cysK – Cysteine synthase in Pseudomonas aeruginosa

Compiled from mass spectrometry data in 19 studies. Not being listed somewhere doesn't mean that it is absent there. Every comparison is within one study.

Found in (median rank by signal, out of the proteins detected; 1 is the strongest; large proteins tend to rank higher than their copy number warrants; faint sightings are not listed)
• pellicle biofilm: #77 of 1800 (1 study)
• cultured cells (Pseudomonas aeruginosa with Pseudomonas phage WCHPA-P1): #230 of 3400 (1 study)
• cultured cells: #420 of 2700 (16 studies, middle half 260 to 560)
• cultured cells (Pseudomonas aeruginosa with Pseudomonas phage phiKZ): #560 of 3000 (2 studies, 470 to 650)
• intracellular in epithelial cells (Pseudomonas aeruginosa with Homo sapiens): #1300 of 4200 (1 study)

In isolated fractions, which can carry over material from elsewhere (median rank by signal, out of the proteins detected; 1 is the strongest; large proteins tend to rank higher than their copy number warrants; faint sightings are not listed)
• cultured cells, soluble fraction: #550 of 2200 (1 study)

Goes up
• oxaborole-resistant mutant 5 vs wild type — Pseudomonas aeruginosa cultured in LB medium to early stationary phase — 1.6× (n=4)
• oxaborole-resistant mutant 7 vs wild type — Pseudomonas aeruginosa cultured in LB medium to early stationary phase — 1.5× (n=4)
• oxaborole-resistant mutant 10 vs wild type — Pseudomonas aeruginosa cultured in LB medium to early stationary phase — 1.5× (n=4)

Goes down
• nutrient-replete growth vs 48 h nitrogen starvation — Pseudomonas aeruginosa UCBPP-PA14 cells in MOPS minimal medium — 2.3× (n=4)